## RPL26A (Large ribosomal subunit protein uL24A) in Saccharomyces cerevisiae [P05743]

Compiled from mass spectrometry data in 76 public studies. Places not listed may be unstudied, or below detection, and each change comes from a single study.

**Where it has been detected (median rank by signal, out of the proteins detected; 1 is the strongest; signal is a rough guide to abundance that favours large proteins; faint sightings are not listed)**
yeast bread (Triticum aestivum with Saccharomyces cerevisiae)	rank 210 of 1400 (1 study)
cultured cells	rank 330 of 2500 (62 studies, middle half 130 to 680)
colonies	rank 1300 of 2500 (1 study)

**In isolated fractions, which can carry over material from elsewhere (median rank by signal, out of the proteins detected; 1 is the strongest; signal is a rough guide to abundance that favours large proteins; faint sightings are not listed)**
cultured cells, nucleus	rank 220 of 3400 (1 study)
cultured cells, crude membranes	rank 300 of 3500 (1 study)
cultured cells, heavy polysome fraction F5	rank 150 of 680 (1 study)
cultured cells, polysome fraction F4	rank 170 of 810 (1 study)
cultured cells, insoluble fraction	rank 340 of 2800 (1 study)
cultured cells, mitochondria	rank 380 of 3300 (2 studies, 91 to 670)
cultured cells, polysome fraction F3	rank 220 of 840 (1 study)
cultured cells, soluble fraction	rank 370 of 1800 (1 study)
cultured cells, vacuolar membrane	rank 640 of 2600 (1 study)

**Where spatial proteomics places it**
ribosome	yeast cells

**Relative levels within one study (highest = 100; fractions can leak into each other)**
fractions of cultured cells: crude membranes 100, whole 39, carbonate-washed membranes 33, ER membranes, Rtn1 immunoisolation 16
fractions of cultured cells: 100 kDa filter retentate 100, 50 kDa filter retentate 1

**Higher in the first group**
0.45 mM H2O2 (15 min) vs untreated, monosome fraction, in sucrose gradient fractions of formaldehyde-crosslinked cytoplasmic extracts from Saccharomyces cerevisiae BY4741 cells: 8.9× (n=4)
10 mM 3-AT (15 min) vs untreated, monosome fraction, in sucrose gradient fractions of formaldehyde-crosslinked cytoplasmic extracts from Saccharomyces cerevisiae BY4741 cells: 12× (n=4)
2 h recovery vs YPE growth, wild type, in Saccharomyces cerevisiae cells: 1.5× (n=3)

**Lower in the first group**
nitrogen limitation (C/N 50) vs carbon limitation, in Saccharomyces cerevisiae chemostat cultures at dilution rate 0.2 per hour: 1.5× (n=2)
42 °C for 60 min vs 25 °C, Hsf1-depleted Msn2/4-deleted cells, in Saccharomyces cerevisiae cells: 2.5× (n=3)
37 °C for 60 min vs 25 °C, Hsf1-depleted Msn2/4-deleted cells, in Saccharomyces cerevisiae cells: 1.9× (n=3)
Hsf1 depletion with Msn2/Msn4 deletion vs wild type, at 37 °C for 60 min, in Saccharomyces cerevisiae cells: 2.5× (n=3)
oleate vs glucose as carbon source, in whole cells of Saccharomyces cerevisiae strain BY4741: 1.7× (n=4)

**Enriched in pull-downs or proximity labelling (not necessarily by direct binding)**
Myc-tagged wild-type Stm1 pull-down vs control pull-down, in anti-Myc pull-downs from Saccharomyces cerevisiae cells: quantified only in Stm1 WT (n=3)
Myc-tagged N-terminal deletion Stm1 pull-down vs control pull-down, in anti-Myc pull-downs from Saccharomyces cerevisiae cells: quantified only in Stm1 deltaN (n=3)
Prp43-TAP pull-down vs untagged control pull-down, in TAP pull-downs from Saccharomyces cerevisiae BY4741 cells grown in YPD: 9.6× (n=4)

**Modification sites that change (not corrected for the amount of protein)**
S24 phosphorylation (P05743): starvation vs exponential growth, in Saccharomyces cerevisiae BY4741 cells: 2.2× lower (n=2)